== Rattus norvegicus RNA-binding protein 24 (Rbm24) ==

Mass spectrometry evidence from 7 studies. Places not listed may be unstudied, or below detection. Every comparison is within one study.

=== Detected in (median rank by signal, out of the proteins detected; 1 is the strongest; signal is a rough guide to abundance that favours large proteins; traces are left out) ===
• atrial cardiomyocytes | no. 1600 of 4400 (1 study)
• heart left ventricle | no. 1400 of 3100 (2 studies, 1100 to 1700)
• heart | no. 1900 of 4200 (3 studies, 1000 to 2000)
• cardiomyocytes | no. 1800 of 3000 (1 study)

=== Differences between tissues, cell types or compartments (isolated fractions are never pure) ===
• Rattus norvegicus | cardiac fibroblasts vs cardiomyocytes | 1.8× lower (n=3)